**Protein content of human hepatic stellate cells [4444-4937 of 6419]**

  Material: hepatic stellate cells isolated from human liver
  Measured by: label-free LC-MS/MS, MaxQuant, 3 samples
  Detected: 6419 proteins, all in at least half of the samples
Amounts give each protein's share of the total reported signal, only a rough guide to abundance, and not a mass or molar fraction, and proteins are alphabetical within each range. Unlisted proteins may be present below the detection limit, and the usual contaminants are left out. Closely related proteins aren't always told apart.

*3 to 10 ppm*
  A2ML1
  AAMP
  AARSD1
  AASDHPPT
  ABCA12
  ABCA6
  ABCA8
  ABI2
  ABRACL
  ADAM15
  ADCY9
  ADGRA2
  ADO
  AGO3
  AK6
  AKR1C3
  AKR7A3
  ANKRD52
  AOC3
  AP1G2
  AP3M2
  AP4B1
  AP4E1
  AP4M1
  AP5S1
  APOL3
  ARFIP2
  ARFRP1
  ARL6IP4
  ARMT1
  ARRB1
  ARVCF
  ASB1
  ASH2L
  ATAD3B
  ATG12
  ATG3
  ATG5
  ATL2
  ATRAID
  B3GLCT
  B4GAT1
  BABAM1
  BCAR3
  BCR
  BIN3
  BLOC1S1
  BLOC1S5
  BLTP2
  BORCS6
  BRAT1
  BRD4
  BSCL2
  BTAF1
  BTN2A1
  BUD31
  C18orf32
  C19orf25
  C1orf122
  C1R
  C2CD2
  CALHM2
  CAMSAP2
  CASKIN2
  CBL
  CCDC127
  CCDC71L
  CD180
  CD200
  CD320
  CD40
  CD58
  CD99L2
  CDC40
  CDK6
  CDKN1A
  CDKN2A
  CENPV
  CHD3
  CHD8
  CHLSN
  CHMP7
  CHPT1
  CHSY1
  CIC
  CLNS1A
  CNIH1
  CNNM3
  CNOT10
  COIL
  COL13A1
  COLGALT2
  COMMD6
  COQ6
  CORO2B
  COX7A1
  CPSF4
  CRACR2A
  CREB1
  CROT
  CSGALNACT2
  CST3
  CTDNEP1
  CTH
  CTNNAL1
  CZIB
  DCAF5
  DCAF7
  DCP1A
  DDA1
  DDB2
  DDX10
  DDX28
  DDX31
  DENND2B
  DGLUCY
  DHX38
  DHX8
  DIAPH3
  DMAC2L
  DMXL1
  DNER
  DOCK8
  DOHH
  DPF2
  DPY19L4
  ECSIT
  EHBP1L1
  EHMT2
  EIPR1
  ENTPD4
  ERCC3
  ERCC4
  ERCC6/PGBD3
  ETV6
  EXOG
  EXOSC1
  EXOSC5
  F11R
  FAM120C
  FBH1
  FBLN5
  FBXL18
  FBXL2
  FBXL8
  FBXO38
  FER
  FGL2
  FHIP2B
  FILIP1
  FLCN
  FLYWCH2
  FOXRED1
  FST
  FUT11
  FXN
  FZD2/FZD7
  GABARAPL1/GABARAP
  GALNT4
  GATAD2A
  GET1
  GGCT
  GLMN
  GLT8D2
  GLUL
  GPD1L
  GRAMD1C
  GSDMD
  GSK3A
  GTF2H1
  GTF2H2C/GTF2H2
  GTF3C5
  GTPBP6
  GUF1
  H1-3
  HDDC2
  HDHD2
  HEATR5B
  HEATR6
  HELZ
  HELZ2
  HEXIM1
  HFE
  HIGD2A
  HMG20A
  HMGCR
  HSPA14
  HYPK
  IFT25
  IGFBP6
  IL6
  INPP4A
  INTS13
  INTS4
  IQGAP3
  ISYNA1
  ITFG1
  ITGA6
  ITPRIPL2
  KATNA1
  KDM5C
  KIFAP3
  KLC4
  KLHL21
  KMT2A
  LAMA4
  LEO1
  LGALS4
  LGALSL
  LHFPL6
  LIMCH1
  LLPH
  LPAR1
  LRCH3
  LRRC40
  LRRC8D
  LRRIQ4
  LSM12
  LTBR
  LUM
  MANBAL
  MAP2K3
  MCEE
  MCM3AP
  MCMBP
  MED14
  MED23
  METTL13
  METTL16
  MFSD14B
  MIB1
  MIEN1
  MKRN2
  MMAA
  MOB3A
  MOCOS
  MOCS2
  MON1B
  MRI1
  MRPL35
  MRPS11
  MSH6
  MT-ND3
  MTCL1
  MTIF2
  MTIF3
  MTMR1
  MTMR6
  MTRF1L
  MYEF2
  MYRF
  NAAA
  NAB2
  NCBP3
  NCCRP1
  NDST1
  NECAP1
  NELFA
  NEO1
  NFIB
  NFIX
  NFKBIA
  NIF3L1
  NIPBL
  NISCH
  NMT2
  NOL3
  NOL8
  NRP2
  NSUN5
  NUBP2
  NUDCD2
  OAS2
  OPA3
  ORMDL1
  OSGEPL1
  OTULIN
  OXLD1
  P3H2
  PACSIN3
  PAK1IP1
  PANK4
  PARVB
  PATL1
  PBRM1
  PDCL3
  PDZD8
  PEX1
  PEX10
  PGP
  PGS1
  PHKG2
  PIGN
  PIK3R1
  PIK3R2
  PIKFYVE
  PIP5K1A
  PISD
  PLAUR
  PLCB1
  PLCG2
  PLPP6
  POLR1E
  POLR2C
  POP7
  PPAT
  PPFIBP2
  PPIG
  PPIL2
  PPP2R5C
  PPP4R2
  PRAG1
  PRKAB1
  PRKD2
  PRPF38B
  PRRX1/PRRX2
  PRSS23
  PRUNE2
  PSEN2
  PSMB10
  PTK2B
  PUS1
  PUS7
  PYROXD2
  QRSL1
  RAB11FIP1
  RAB7B
  RABGAP1L
  RABGGTB
  RANBP10
  RANBP9
  RAP2C
  RBBP5
  RBPJ
  RCL1
  REPS1
  RFC5
  RGPD3/RGPD4
  RHBDD3
  RHOBTB3
  RIMOC1
  RMC1
  RMND1
  RND3
  RNF13
  RNF14
  RNF167
  RNF214
  ROR2
  RPS6KA4
  RSF1
  RTF1
  SAMD9L
  SAP130
  SARAF
  SBF2
  SCAF1
  SCAP
  SCARF2
  SCLY
  SEC22A
  SETD7
  SFT2D1
  SFT2D3
  SGMS2
  SHFL
  SHPK
  SIRT2
  SIRT5
  SLC15A3
  SLC25A32
  SLC25A33
  SLC25A44
  SLC26A11
  SLC29A1
  SLC2A10
  SLC35A1
  SLC35A2
  SLC43A3
  SLC46A3
  SLC4A1AP
  SLC66A1
  SLC6A6
  SLC7A11
  SLC8B1
  SLC9B2
  SMARCB1
  SMG9
  SMNDC1
  SNF8
  SNTB1
  SNX19
  SNX7
  SOS1
  SPG11
  SPOUT1
  SRGAP1
  SRXN1
  ST3GAL1
  STAG1
  STAG2
  STC2
  STEAP1/STEAP1B
  STIM2
  STOML1
  STX10
  STX3
  SUSD2
  TAB1
  TAOK1
  TAX1BP1
  TBC1D2
  TBC1D22A
  TCP11L1
  TEX2
  TFB1M
  TFCP2
  TFIP11
  THBS3
  THG1L
  THOC7
  TIMM21
  TIMM22
  TLCD1
  TMED8
  TMEM119
  TMEM135
  TMEM176B
  TMEM185B
  TMEM248
  TMEM254
  TMEM41A
  TMEM62
  TMEM68
  TMEM9B
  TMLHE
  TNFRSF1A
  TNIP1
  TNS2
  TOMM34
  TOP2A
  TOX4
  TPCN1
  TRABD
  TRAF6
  TRAFD1
  TRIM24
  TRIM26
  TRIM65
  TRIP13
  TRMT112
  TRMT6
  TRUB1
  TSC22D1
  TSC22D2
  TSC22D4
  TSPAN13
  TUT7
  UBFD1
  UBXN7
  UCK2
  UCKL1
  UQCC4
  USE1
  USP11
  USP4
  USP53
  UST
  UTP11
  UTP18
  VARS2
  VCPIP1
  VIPAS39
  VMA12
  VMA22
  VPS33B
  VPS4A
  WAC
  WAPL
  WDFY3
  WDR24
  WDR33
  WDR91
  WIPI1
  WNK2
  XRCC1
  YTHDC1
  ZC3H11A
  ZC3H3
  ZC3H7A
  ZFYVE26
  ZMIZ1
  ZNHIT2
  ZSWIM8